# Transcriptional coactivator YAP1 (yap1) in Danio rerio

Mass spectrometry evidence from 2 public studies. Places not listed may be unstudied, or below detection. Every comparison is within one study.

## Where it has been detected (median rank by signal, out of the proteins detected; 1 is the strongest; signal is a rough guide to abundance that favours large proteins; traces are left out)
* PAC2 cells — #640 of 6400 (1 study)
* atrium — #2100 of 5300 (1 study)
* ventricle — #2200 of 5000 (1 study)